At3g56460, Enoyl reductase (ER) domain-containing protein in Arabidopsis thaliana

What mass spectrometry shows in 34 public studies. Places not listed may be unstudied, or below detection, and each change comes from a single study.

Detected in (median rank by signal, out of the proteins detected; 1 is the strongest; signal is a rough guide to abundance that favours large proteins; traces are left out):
- root	rank 720 of 6600 (5 studies, 560 to 1700)
- cell suspension culture	rank 810 of 4800 (1 study)
- shoot	rank 1200 of 4800 (4 studies, 540 to 2000)
- leaf epidermis	rank 1100 of 3700 (1 study)
- cultured cells	rank 1200 of 3500 (3 studies, 540 to 4200)
- seedling	rank 1500 of 4700 (10 studies, middle half 1200 to 1700)
- whole plant	rank 1500 of 4500 (4 studies, 1000 to 2700)
- leaf epidermis (Arabidopsis thaliana with Fusarium graminearum)	rank 1400 of 3600 (1 study)
- leaf	rank 1400 of 3000 (6 studies, 1100 to 2600)
- dry seed	rank 1500 of 2800 (1 study)
- rosette	rank 1900 of 3800 (3 studies, 980 to 2400)

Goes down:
- nitrogen starvation vs control with nitrogen — Arabidopsis thaliana Col-0 plants — 4.4x (n=4)
- nitrogen starvation vs control with nitrogen, in atg5 knockout — Arabidopsis thaliana plants — 2.9x (n=4)
- nitrogen starvation vs control with nitrogen, in atg7 knockout — Arabidopsis thaliana plants — 3.1x (n=4)
- nitrogen starvation vs control with nitrogen, in atg8 nine-gene mutant — Arabidopsis thaliana plants — 2.8x (n=4)

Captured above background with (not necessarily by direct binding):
- 3HA-FBW2 pull-down in ago1-27 mutant vs Col-0 control — anti-HA immunoprecipitates from Arabidopsis thaliana seedlings — 16x (n=4)